Title: NFKB2 – Nuclear factor NF-kappa-B p100 subunit isoform X1, Sus scrofa

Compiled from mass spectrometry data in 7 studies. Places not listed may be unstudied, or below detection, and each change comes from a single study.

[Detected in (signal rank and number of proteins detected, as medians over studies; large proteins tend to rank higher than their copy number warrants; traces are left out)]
- peripheral blood mononuclear cells [rank 780 of 2800 (1 study)]
- pancreatic ductal organoids [rank 1700 of 8300 (1 study)]
- endometrium [rank 1700 of 5100 (1 study)]
- anterior pituitary cells [rank 2500 of 6400 (1 study)]
- lung [rank 3300 of 6100 (1 study)]
- right ventricle [rank 3300 of 5000 (1 study)]
- pancreas [rank 4400 of 6900 (1 study)]